**Spaglumic acid**

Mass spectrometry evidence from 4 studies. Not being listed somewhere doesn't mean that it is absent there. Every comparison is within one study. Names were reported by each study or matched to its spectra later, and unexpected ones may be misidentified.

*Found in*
- HEK293T cells (Homo sapiens) [1 study]
- tumor-infiltrating myeloid cells (Homo sapiens) [1 study]
- brain (Mus musculus) [1 study]
- heart (Mus musculus) [1 study]

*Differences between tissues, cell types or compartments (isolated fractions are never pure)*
- Mus musculus tissue homogenate supernatant; galea vs brain, day 3 post-infection: 50-fold lower (n=5)